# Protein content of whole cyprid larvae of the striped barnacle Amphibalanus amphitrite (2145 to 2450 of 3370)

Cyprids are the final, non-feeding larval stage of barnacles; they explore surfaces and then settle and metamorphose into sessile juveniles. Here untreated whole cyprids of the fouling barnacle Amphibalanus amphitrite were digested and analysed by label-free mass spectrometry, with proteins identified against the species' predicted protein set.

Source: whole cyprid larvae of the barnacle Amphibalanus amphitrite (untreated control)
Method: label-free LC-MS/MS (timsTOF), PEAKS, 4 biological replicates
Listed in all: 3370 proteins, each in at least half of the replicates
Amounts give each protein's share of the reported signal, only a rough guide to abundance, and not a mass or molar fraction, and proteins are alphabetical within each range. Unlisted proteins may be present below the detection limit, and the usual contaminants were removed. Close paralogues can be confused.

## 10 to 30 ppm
{"id": "XP_043188088.1", "protein": "2-amino-3-carboxymuconate-6-semialdehyde decarboxylase-like"}
{"id": "XP_043188611.1", "protein": "2-iminobutanoate/2-iminopropanoate deaminase-like isoform X1"}
{"id": "XP_043188626.1", "protein": "splicing factor 45-like"}
{"id": "XP_043188919.1", "protein": "uncharacterized protein LOC122363557"}
{"id": "XP_043189117.1", "protein": "NEDD8-activating enzyme E1 regulatory subunit-like isoform X2"}
{"id": "XP_043189248.1", "protein": "tyrosine-protein phosphatase non-receptor type 11-like isoform X2"}
{"id": "XP_043189251.1", "protein": "brahma-associated protein of 60 kDa-like"}
{"id": "XP_043189298.1", "protein": "2-oxo-4-hydroxy-4-carboxy-5-ureidoimidazoline decarboxylase-like"}
{"id": "XP_043189375.1", "protein": "leukocyte elastase inhibitor-like"}
{"id": "XP_043189711.1", "protein": "ufm1-specific protease 2-like"}
{"id": "XP_043189986.1", "protein": "probable ATP-dependent RNA helicase DDX43"}
{"id": "XP_043190086.1", "protein": "5'-3' exoribonuclease 1-like"}
{"id": "XP_043190432.1", "protein": "BTB/POZ domain-containing protein KCTD16-like"}
{"id": "XP_043190489.1", "protein": "AP-2 complex subunit alpha-like"}
{"id": "XP_043190535.1", "protein": "thymidylate kinase-like isoform X4"}
{"id": "XP_043191086.1", "protein": "GTP-binding protein 1-like isoform X2"}
{"id": "XP_043191382.1", "protein": "A-kinase anchor protein 1 mitochondrial-like"}
{"id": "XP_043191422.1", "protein": "osteoclast-stimulating factor 1-like isoform X2"}
{"id": "XP_043191425.1", "protein": "osteoclast-stimulating factor 1-like isoform X2"}
{"id": "XP_043191749.1", "protein": "testis-expressed protein 264-like"}
{"id": "XP_043192080.1", "protein": "synapsin-like"}
{"id": "XP_043192115.1", "protein": "serine/threonine-protein phosphatase 6 regulatory subunit 3-like isoform X2"}
{"id": "XP_043193338.1", "protein": "fasciclin-1-like isoform X1"}
{"id": "XP_043193350.1", "protein": "EF-hand calcium-binding domain-containing protein 4B-like"}
{"id": "XP_043193753.1", "protein": "uncharacterized protein LOC122366051"}
{"id": "XP_043193884.1", "protein": "polyadenylate-binding protein 4-like"}
{"id": "XP_043194093.1", "protein": "glutamate--cysteine ligase catalytic subunit-like"}
{"id": "XP_043194205.1", "protein": "calpain-5-like isoform X2"}
{"id": "XP_043194206.1", "protein": "calpain-5-like isoform X2"}
{"id": "XP_043194207.1", "protein": "calpain-5-like isoform X2"}
{"id": "XP_043194208.1", "protein": "calpain-5-like isoform X2"}
{"id": "XP_043194209.1", "protein": "calpain-5-like isoform X2"}
{"id": "XP_043194213.1", "protein": "calpain-5-like isoform X4"}
{"id": "XP_043194437.1", "protein": "uncharacterized protein LOC122366334 isoform X2"}
{"id": "XP_043195658.1", "protein": "eukaryotic translation initiation factor 3 subunit M-like"}
{"id": "XP_043195702.1", "protein": "peptidylglycine alpha-amidating monooxygenase-like isoform X5"}
{"id": "XP_043195780.1", "protein": "dnaJ homolog subfamily C member 25 homolog"}
{"id": "XP_043195789.1", "protein": "CCR4-NOT transcription complex subunit 6-like isoform X2"}
{"id": "XP_043196185.1", "protein": "4-coumarate--CoA ligase 5-like"}
{"id": "XP_043196244.1", "protein": "intersectin-1-like isoform X6"}
{"id": "XP_043196496.1", "protein": "rho GTPase-activating protein 44-like"}
{"id": "XP_043196670.1", "protein": "methyl-accepting chemotaxis protein CtpL-like"}
{"id": "XP_043196943.1", "protein": "serine/threonine-protein kinase OSR1-like isoform X4"}
{"id": "XP_043197311.1", "protein": "vacuolar protein sorting-associated protein 37B-like isoform X3"}
{"id": "XP_043197370.1", "protein": "bone morphogenetic protein 7-like"}
{"id": "XP_043197432.1", "protein": "peroxidase-like"}
{"id": "XP_043197597.1", "protein": "U6 snRNA-associated Sm-like protein LSm4 isoform X1"}
{"id": "XP_043197775.1", "protein": "B-cell receptor-associated protein 31-like"}
{"id": "XP_043198042.1", "protein": "graves disease carrier protein-like isoform X2"}
{"id": "XP_043198072.1", "protein": "muscleblind-like protein 3 isoform X3"}
{"id": "XP_043198162.1", "protein": "exosome complex component RRP41-like"}
{"id": "XP_043198234.1", "protein": "serine/arginine repetitive matrix protein 1-like isoform X2"}
{"id": "XP_043198395.1", "protein": "SWI/SNF-related matrix-associated actin-dependent regulator of chromatin subfamily D member 1-like"}
{"id": "XP_043198726.1", "protein": "B-cell receptor-associated protein 31-like"}
{"id": "XP_043199136.1", "protein": "ribosome maturation protein SBDS-like"}
{"id": "XP_043199661.1", "protein": "muscle-specific protein 20-like"}
{"id": "XP_043199664.1", "protein": "phosphatidylserine lipase ABHD16A-like"}
{"id": "XP_043200121.1", "protein": "aladin-like"}
{"id": "XP_043200224.1", "protein": "phosphatidylinositol 5-phosphate 4-kinase type-2 alpha-like"}
{"id": "XP_043200325.1", "protein": "endophilin-A-like partial"}
{"id": "XP_043200504.1", "protein": "annexin A3-like"}
{"id": "XP_043200669.1", "protein": "U1 small nuclear ribonucleoprotein C-like"}
{"id": "XP_043201249.1", "protein": "multivesicular body subunit 12B-like"}
{"id": "XP_043201421.1", "protein": "protein grainyhead-like isoform X15"}
{"id": "XP_043201440.1", "protein": "protein grainyhead-like isoform X17"}
{"id": "XP_043201718.1", "protein": "RGG repeats nuclear RNA binding protein A-like isoform X5"}
{"id": "XP_043201817.1", "protein": "GTP-binding nuclear protein Ran"}
{"id": "XP_043201839.1", "protein": "enhancer of mRNA-decapping protein 4-like isoform X2"}
{"id": "XP_043201878.1", "protein": "UPF0389 protein GA21628-like"}
{"id": "XP_043202088.1", "protein": "GTP-binding protein 4-like"}
{"id": "XP_043202101.1", "protein": "phenoloxidase-activating factor 2-like isoform X4"}
{"id": "XP_043202102.1", "protein": "phenoloxidase-activating factor 2-like isoform X5"}
{"id": "XP_043202132.1", "protein": "probable N-acetylgalactosaminyltransferase 9"}
{"id": "XP_043202308.1", "protein": "RNA-binding protein Nova-2-like"}
{"id": "XP_043202483.1", "protein": "ganglioside-induced differentiation-associated protein 1-like"}
{"id": "XP_043202679.1", "protein": "transmembrane protein 177-like"}
{"id": "XP_043202906.1", "protein": "fatty acid-binding protein adipocyte-like"}
{"id": "XP_043202987.1", "protein": "flap endonuclease 1-like"}
{"id": "XP_043202999.1", "protein": "cleavage stimulation factor subunit 3-like"}
{"id": "XP_043203206.1", "protein": "lysyl oxidase homolog 2B-like"}
{"id": "XP_043203504.1", "protein": "nuclear pore complex protein Nup214-like isoform X1"}
{"id": "XP_043203587.1", "protein": "eukaryotic translation initiation factor eIF1-like"}
{"id": "XP_043203922.1", "protein": "ran-binding protein 3-like isoform X1"}
{"id": "XP_043203986.1", "protein": "signal recognition particle 14 kDa protein-like isoform X1"}
{"id": "XP_043204074.1", "protein": "mediator of RNA polymerase II transcription subunit 6-like"}
{"id": "XP_043204118.1", "protein": "actin-interacting protein 1-like"}
{"id": "XP_043204156.1", "protein": "serine/arginine repetitive matrix protein 1-like isoform X2"}
{"id": "XP_043204364.1", "protein": "DNA-directed RNA polymerase II subunit RPB7 isoform X3"}
{"id": "XP_043204706.1", "protein": "alpha-2-macroglobulin receptor-associated protein-like"}
{"id": "XP_043204845.1", "protein": "aminopeptidase N-like"}
{"id": "XP_043205043.1", "protein": "splicing factor 3A subunit 1-like isoform X2"}
{"id": "XP_043205187.1", "protein": "aminomethyltransferase mitochondrial-like isoform X1"}
{"id": "XP_043205367.1", "protein": "fructose-bisphosphate aldolase-like isoform X1"}
{"id": "XP_043205465.1", "protein": "receptor expression-enhancing protein 5-like isoform X1"}
{"id": "XP_043205666.1", "protein": "vicilin-like seed storage protein At2g18540 isoform X3"}
{"id": "XP_043205814.1", "protein": "ankyrin repeat and MYND domain-containing protein 2-like"}
{"id": "XP_043205906.1", "protein": "ribosome biogenesis protein NSA2 homolog"}
{"id": "XP_043205928.1", "protein": "phenoloxidase-activating factor 2-like isoform X3"}
{"id": "XP_043205977.1", "protein": "proteasome subunit beta type-4-like isoform X2"}
{"id": "XP_043206315.1", "protein": "3'-5' ssDNA/RNA exonuclease TatD-like"}
{"id": "XP_043206538.1", "protein": "persulfide dioxygenase ETHE1 homolog mitochondrial-like isoform X3"}
{"id": "XP_043206612.1", "protein": "aminoacylase-1A-like"}
{"id": "XP_043207107.1", "protein": "constitutive coactivator of PPAR-gamma-like protein 1 homolog isoform X3"}
{"id": "XP_043208274.1", "protein": "ras-related protein Rab-14 isoform X3"}
{"id": "XP_043208352.1", "protein": "nucleoside diphosphate kinase B-like"}
{"id": "XP_043208395.1", "protein": "uncharacterized protein LOC122373978 isoform X2"}
{"id": "XP_043208480.1", "protein": "actin-related protein 2/3 complex subunit 1A-like"}
{"id": "XP_043208680.1", "protein": "uncharacterized protein LOC122374156"}
{"id": "XP_043208749.1", "protein": "cuticle protein 19-like"}
{"id": "XP_043208941.1", "protein": "mitochondrial Rho GTPase 1-like isoform X5"}
{"id": "XP_043209175.1", "protein": "maternal protein pumilio-like isoform X2"}
{"id": "XP_043209279.1", "protein": "uncharacterized protein LOC122374536"}
{"id": "XP_043209356.1", "protein": "U6 snRNA-associated Sm-like protein LSm1 isoform X2"}
{"id": "XP_043209762.1", "protein": "methyl-accepting chemotaxis protein CtpL-like"}
{"id": "XP_043209769.1", "protein": "frataxin mitochondrial-like isoform X2"}
{"id": "XP_043210043.1", "protein": "ceramide-1-phosphate transfer protein-like"}
{"id": "XP_043210746.1", "protein": "uncharacterized protein LOC122375426 isoform X7"}
{"id": "XP_043210767.1", "protein": "N-acetyl-D-glucosamine kinase-like"}
{"id": "XP_043211135.1", "protein": "kelch domain-containing protein 4-like isoform X3"}
{"id": "XP_043211411.1", "protein": "ras-related GTP-binding protein C-like isoform X2"}
{"id": "XP_043211748.1", "protein": "DDB1- and CUL4-associated factor 7 isoform X2"}
{"id": "XP_043212791.1", "protein": "peroxisomal biogenesis factor 19-like"}
{"id": "XP_043212849.1", "protein": "delta-1-pyrroline-5-carboxylate dehydrogenase mitochondrial-like"}
{"id": "XP_043213003.1", "protein": "probable tRNA N6-adenosine threonylcarbamoyltransferase"}
{"id": "XP_043213031.1", "protein": "5'-3' exoribonuclease 1-like partial"}
{"id": "XP_043213256.1", "protein": "multivesicular body subunit 12B-like"}
{"id": "XP_043213424.1", "protein": "phospholipase A2 group XV-like"}
{"id": "XP_043213461.1", "protein": "formylglycine-generating enzyme-like"}
{"id": "XP_043213611.1", "protein": "5'-AMP-activated protein kinase subunit gamma-2-like isoform X2"}
{"id": "XP_043213828.1", "protein": "inositol polyphosphate multikinase alpha-like"}
{"id": "XP_043214237.1", "protein": "protein Mo25-like"}
{"id": "XP_043214286.1", "protein": "mucin-5AC-like isoform X2"}
{"id": "XP_043214779.1", "protein": "leukocyte elastase inhibitor-like"}
{"id": "XP_043214816.1", "protein": "replication factor C subunit 3-like"}
{"id": "XP_043214877.1", "protein": "uncharacterized protein LOC122378184"}
{"id": "XP_043214943.1", "protein": "N-terminal kinase-like protein"}
{"id": "XP_043214990.1", "protein": "signal recognition particle 9 kDa protein-like"}
{"id": "XP_043215117.1", "protein": "adenylyl cyclase-associated protein 1-like isoform X2"}
{"id": "XP_043215125.1", "protein": "adenylyl cyclase-associated protein 1-like isoform X3"}
{"id": "XP_043215932.1", "protein": "V-type proton ATPase subunit S1-like isoform X1"}
{"id": "XP_043215938.1", "protein": "V-type proton ATPase subunit S1-like isoform X2"}
{"id": "XP_043216112.1", "protein": "sarcoplasmic calcium-binding protein 1-like isoform X3"}
{"id": "XP_043216266.1", "protein": "vacuolar protein-sorting-associated protein 36-like"}
{"id": "XP_043216579.1", "protein": "ATP synthase mitochondrial F1 complex assembly factor 1-like isoform X1"}
{"id": "XP_043216949.1", "protein": "FAST kinase domain-containing protein 4-like isoform X1"}
{"id": "XP_043216951.1", "protein": "serine proteinase stubble-like"}
{"id": "XP_043217149.1", "protein": "serine/arginine repetitive matrix protein 2-like isoform X1"}
{"id": "XP_043217450.1", "protein": "HIV Tat-specific factor 1-like"}
{"id": "XP_043217655.1", "protein": "eukaryotic translation initiation factor 2 subunit 2-like"}
{"id": "XP_043217915.1", "protein": "adenosine deaminase-like isoform X2"}
{"id": "XP_043217938.1", "protein": "tumor protein D54-like isoform X7"}
{"id": "XP_043217956.1", "protein": "alpha-2-macroglobulin-like isoform X12"}
{"id": "XP_043218297.1", "protein": "protein SGT1 homolog"}
{"id": "XP_043218625.1", "protein": "KRR1 small subunit processome component homolog isoform X2"}
{"id": "XP_043218656.1", "protein": "stromal membrane-associated protein 1-like isoform X2"}
{"id": "XP_043218943.1", "protein": "endoplasmic reticulum resident protein 29-like isoform X1"}
{"id": "XP_043219149.1", "protein": "uncharacterized protein LOC122380228"}
{"id": "XP_043219511.1", "protein": "replication factor C subunit 3-like"}
{"id": "XP_043219523.1", "protein": "uncharacterized protein LOC122380432"}
{"id": "XP_043219908.1", "protein": "protein sel-1 homolog 1-like isoform X1"}
{"id": "XP_043219929.1", "protein": "cuticle protein 19-like"}
{"id": "XP_043220094.1", "protein": "leukocyte elastase inhibitor-like"}
{"id": "XP_043220592.1", "protein": "cytosolic 5'-nucleotidase 3-like isoform X1"}
{"id": "XP_043220876.1", "protein": "allantoinase-like"}
{"id": "XP_043221155.1", "protein": "sorting nexin-4-like isoform X2"}
{"id": "XP_043221316.1", "protein": "uncharacterized protein C14orf119-like"}
{"id": "XP_043221502.1", "protein": "aspartyl/asparaginyl beta-hydroxylase-like isoform X4"}
{"id": "XP_043221671.1", "protein": "39S ribosomal protein L39 mitochondrial-like"}
{"id": "XP_043222437.1", "protein": "filamin-C-like isoform X2"}
{"id": "XP_043222478.1", "protein": "uncharacterized protein LOC122381841"}
{"id": "XP_043222806.1", "protein": "pyridoxine-5'-phosphate oxidase-like"}
{"id": "XP_043223854.1", "protein": "methylosome protein 50-like"}
{"id": "XP_043223873.1", "protein": "N-acetylglucosamine-6-phosphate deacetylase-like isoform X1"}
{"id": "XP_043223874.1", "protein": "N-acetylglucosamine-6-phosphate deacetylase-like isoform X2"}
{"id": "XP_043224198.1", "protein": "cyclin-G-associated kinase-like"}
{"id": "XP_043224200.1", "protein": "cyclin-G-associated kinase-like"}
{"id": "XP_043224796.1", "protein": "28S ribosomal protein S22 mitochondrial-like"}
{"id": "XP_043224988.1", "protein": "MOG interacting and ectopic P-granules protein 1-like"}
{"id": "XP_043225051.1", "protein": "uncharacterized protein LOC122383039"}
{"id": "XP_043225161.1", "protein": "eukaryotic translation initiation factor 4B-like isoform X6"}
{"id": "XP_043225191.1", "protein": "vacuolar protein-sorting-associated protein 36-like"}
{"id": "XP_043226062.1", "protein": "uncharacterized protein LOC122383577"}
{"id": "XP_043226141.1", "protein": "uncharacterized protein LOC122383610"}
{"id": "XP_043226433.1", "protein": "isocitrate dehydrogenase"}
{"id": "XP_043226740.1", "protein": "nuclear pore complex protein Nup85-like isoform X2"}
{"id": "XP_043226814.1", "protein": "dynein light chain roadblock-type 2-like"}
{"id": "XP_043226951.1", "protein": "required for meiotic nuclear division protein 1 homolog isoform X3"}
{"id": "XP_043227170.1", "protein": "endonuclease G mitochondrial-like"}
{"id": "XP_043227479.1", "protein": "carboxypeptidase Q-like"}
{"id": "XP_043227978.1", "protein": "ran-binding protein 9-like isoform X4"}
{"id": "XP_043228724.1", "protein": "uncharacterized protein LOC122384941"}
{"id": "XP_043228778.1", "protein": "MAP/microtubule affinity-regulating kinase 3-like isoform X2"}
{"id": "XP_043228992.1", "protein": "ATP-dependent RNA helicase me31b-like"}
{"id": "XP_043229211.1", "protein": "biotin-dependent 3-methylcrotonyl-coenzyme A carboxylase beta1 subunit-like"}
{"id": "XP_043229381.1", "protein": "ubiquitin recognition factor in ER-associated degradation protein 1-like isoform X1"}
{"id": "XP_043229405.1", "protein": "plexin domain-containing protein 2-like isoform X2"}
{"id": "XP_043229630.1", "protein": "zinc finger MYND domain-containing protein 11-like isoform X2"}
{"id": "XP_043229863.1", "protein": "mediator of RNA polymerase II transcription subunit 22-like"}
{"id": "XP_043230075.1", "protein": "endoglucanase E-4-like"}
{"id": "XP_043230212.1", "protein": "cubilin-like"}
{"id": "XP_043230534.1", "protein": "Golgi phosphoprotein 3 homolog sauron-like isoform X3"}
{"id": "XP_043230802.1", "protein": "G-protein-signaling modulator 2-like isoform X2"}
{"id": "XP_043231171.1", "protein": "integrin beta-PS-like isoform X1"}
{"id": "XP_043231173.1", "protein": "integrin beta-PS-like isoform X3"}
{"id": "XP_043231174.1", "protein": "integrin beta-PS-like isoform X4"}
{"id": "XP_043231175.1", "protein": "integrin beta-PS-like isoform X5"}
{"id": "XP_043231176.1", "protein": "integrin beta-PS-like isoform X5"}
{"id": "XP_043231179.1", "protein": "integrin beta-PS-like isoform X5"}
{"id": "XP_043231317.1", "protein": "trichohyalin-like"}
{"id": "XP_043231363.1", "protein": "furin-like protease 2"}
{"id": "XP_043231453.1", "protein": "serine/threonine-protein phosphatase alpha-2 isoform"}
{"id": "XP_043231490.1", "protein": "uncharacterized protein LOC122386387"}
{"id": "XP_043231618.1", "protein": "homeobox protein extradenticle-like isoform X3"}
{"id": "XP_043231675.1", "protein": "xylulose kinase-like isoform X3"}
{"id": "XP_043231725.1", "protein": "glutamic acid-rich protein-like"}
{"id": "XP_043231746.1", "protein": "laminin subunit gamma-1-like"}
{"id": "XP_043232721.1", "protein": "microtubule-associated protein RP/EB family member 1-like isoform X1"}
{"id": "XP_043232724.1", "protein": "microtubule-associated protein RP/EB family member 1-like isoform X1"}
{"id": "XP_043232908.1", "protein": "CCR4-NOT transcription complex subunit 2-like"}
{"id": "XP_043233438.1", "protein": "glycine-rich cell wall structural protein 1-like isoform X3"}
{"id": "XP_043233439.1", "protein": "glycine-rich cell wall structural protein 1.8-like isoform X4"}
{"id": "XP_043233507.1", "protein": "DNA-directed RNA polymerases I II and III subunit RPABC3-like"}
{"id": "XP_043233514.1", "protein": "28S ribosomal protein S17 mitochondrial-like"}
{"id": "XP_043233673.1", "protein": "G protein-coupled receptor kinase 1-like"}
{"id": "XP_043233772.1", "protein": "pre-rRNA-processing protein TSR1 homolog"}
{"id": "XP_043234239.1", "protein": "prostaglandin reductase 1-like"}
{"id": "XP_043234440.1", "protein": "oxysterol-binding protein 1-like isoform X1"}
{"id": "XP_043234590.1", "protein": "uncharacterized protein At4g38062-like"}
{"id": "XP_043234680.1", "protein": "epimerase family protein SDR39U1-like"}
{"id": "XP_043234683.1", "protein": "obg-like ATPase 1"}
{"id": "XP_043234753.1", "protein": "probable transcriptional regulatory protein Nmul_A2722 isoform X2"}
{"id": "XP_043235316.1", "protein": "neurocalcin homolog"}
{"id": "XP_043235776.1", "protein": "lactose-binding lectin l-2-like"}
{"id": "XP_043236077.1", "protein": "uncharacterized protein LOC122388762 partial"}
{"id": "XP_043236159.1", "protein": "zinc finger protein ubi-d4-like isoform X5"}
{"id": "XP_043236356.1", "protein": "eukaryotic translation initiation factor 5A-like"}
{"id": "XP_043236480.1", "protein": "ras-related protein ORAB-1-like"}
{"id": "XP_043236640.1", "protein": "peptidyl-prolyl cis-trans isomerase A2-like isoform X2"}
{"id": "XP_043236893.1", "protein": "exosome RNA helicase MTR4-like"}
{"id": "XP_043237260.1", "protein": "protein FRG1-like"}
{"id": "XP_043237509.1", "protein": "nuclear pore complex protein Nup214-like isoform X2"}
{"id": "XP_043237567.1", "protein": "argininosuccinate lyase-like"}
{"id": "XP_043237671.1", "protein": "phenazine biosynthesis-like domain-containing protein 1"}
{"id": "XP_043237768.1", "protein": "carboxypeptidase B-like"}
{"id": "XP_043237964.1", "protein": "fucose mutarotase-like"}
{"id": "XP_043238590.1", "protein": "U5 small nuclear ribonucleoprotein 40 kDa protein-like"}
{"id": "XP_043238612.1", "protein": "protein NDUFAF4 homolog"}
{"id": "XP_043239038.1", "protein": "phospholipase DDHD2-like"}
{"id": "XP_043239555.1", "protein": "cell surface hyaluronidase-like"}
{"id": "XP_043239809.1", "protein": "histidine ammonia-lyase-like partial"}
{"id": "XP_043239953.1", "protein": "uncharacterized protein LOC122390763"}
{"id": "XP_043240125.1", "protein": "acetyl-CoA carboxylase-like isoform X5"}
{"id": "XP_043240529.1", "protein": "ATP-binding cassette sub-family F member 3-like"}
{"id": "XP_043241349.1", "protein": "ubiquitin carboxyl-terminal hydrolase 14-like"}
{"id": "XP_043241650.1", "protein": "juvenile hormone esterase-like"}
{"id": "XP_043241679.1", "protein": "restin homolog"}
{"id": "XP_043242043.1", "protein": "28 kDa heat- and acid-stable phosphoprotein-like isoform X2"}
{"id": "XP_043242802.1", "protein": "protein PRRC2A-like isoform X2"}
{"id": "XP_043243127.1", "protein": "isatin hydrolase-like"}
{"id": "XP_043243201.1", "protein": "extended synaptotagmin-2-like isoform X2"}
{"id": "XP_043243287.1", "protein": "uncharacterized protein LOC122392471"}
{"id": "XP_043243536.1", "protein": "ecdysone receptor-like isoform X6"}
{"id": "XP_043243537.1", "protein": "ecdysone receptor-like isoform X7"}
{"id": "XP_043243830.1", "protein": "citramalyl-CoA lyase mitochondrial-like"}
{"id": "XP_043243925.1", "protein": "peroxisomal biogenesis factor 19-like"}
{"id": "XP_043243928.1", "protein": "peroxisomal biogenesis factor 19-like"}
{"id": "XP_043243955.1", "protein": "replication factor C subunit 4-like"}
{"id": "XP_043244513.1", "protein": "vacuolar protein sorting-associated protein 37B-like isoform X1"}
{"id": "XP_043245699.1", "protein": "xylulose kinase-like isoform X3"}
{"id": "XP_043245927.1", "protein": "upstream stimulatory factor 2-like isoform X2"}
{"id": "XP_043245985.1", "protein": "2-oxoglutarate-Fe(II) type oxidoreductase ppzD-like"}
{"id": "XP_043246394.1", "protein": "fasciclin-1-like isoform X1"}
{"id": "XP_043246691.1", "protein": "integrin beta-PS-like isoform X1"}
{"id": "XP_043246693.1", "protein": "integrin beta-PS-like isoform X1"}
{"id": "XP_043246694.1", "protein": "integrin beta-PS-like isoform X1"}
{"id": "XP_043246695.1", "protein": "integrin beta-PS-like isoform X1"}
{"id": "XP_043246696.1", "protein": "integrin beta-PS-like isoform X1"}
{"id": "XP_043246697.1", "protein": "integrin beta-PS-like isoform X1"}
{"id": "XP_043246857.1", "protein": "ethanolamine-phosphate phospho-lyase-like isoform X3"}
{"id": "XP_043247011.1", "protein": "probable glutamine--tRNA ligase"}
{"id": "XP_043247217.1", "protein": "cGMP-dependent protein kinase isozyme 2 forms cD5/T2-like isoform X1"}
{"id": "XP_043247663.1", "protein": "carboxylesterase 1E-like"}

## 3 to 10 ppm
{"id": "XP_043188105.1", "protein": "CAD protein-like"}
{"id": "XP_043190358.1", "protein": "E3 ubiquitin-protein ligase NEDD4-like"}
{"id": "XP_043197021.1", "protein": "L-threonine dehydratase catabolic TdcB-like"}
{"id": "XP_043204339.1", "protein": "sulfotransferase 1C2-like"}
{"id": "XP_043204461.1", "protein": "survival motor neuron protein-like"}
{"id": "XP_043205449.1", "protein": "cuticle protein 21-like"}
{"id": "XP_043211622.1", "protein": "prostaglandin E synthase-like"}
{"id": "XP_043215021.1", "protein": "transcription factor p65-like isoform X2"}
{"id": "XP_043215579.1", "protein": "flocculation protein FLO11-like isoform X2"}
{"id": "XP_043217122.1", "protein": "glutathione S-transferase 1-like"}
{"id": "XP_043218691.1", "protein": "hepatocyte growth factor-regulated tyrosine kinase substrate-like isoform X2"}
{"id": "XP_043221114.1", "protein": "medium-chain acyl-CoA ligase ACSF2 mitochondrial-like"}
{"id": "XP_043221403.1", "protein": "phenoloxidase-activating factor 3-like"}
{"id": "XP_043223511.1", "protein": "phenoloxidase-activating factor 3-like"}
{"id": "XP_043223812.1", "protein": "medium-chain acyl-CoA ligase ACSF2 mitochondrial-like"}
{"id": "XP_043224247.1", "protein": "oxygen-dependent coproporphyrinogen-III oxidase-like"}
{"id": "XP_043225178.1", "protein": "peptidylprolyl isomerase domain and WD repeat-containing protein 1-like isoform X2"}
{"id": "XP_043228829.1", "protein": "serine/arginine-rich splicing factor 4-like isoform X2"}
{"id": "XP_043229539.1", "protein": "thymidine phosphorylase-like"}
{"id": "XP_043236566.1", "protein": "uncharacterized protein LOC122388995"}
{"id": "XP_043237526.1", "protein": "L-threonine dehydratase catabolic TdcB-like"}
{"id": "XP_043238727.1", "protein": "upstream stimulatory factor 2-like isoform X2"}
{"id": "XP_043245923.1", "protein": "upstream stimulatory factor 2-like isoform X1"}
{"id": "XP_043247194.1", "protein": "uncharacterized protein LOC122394389"}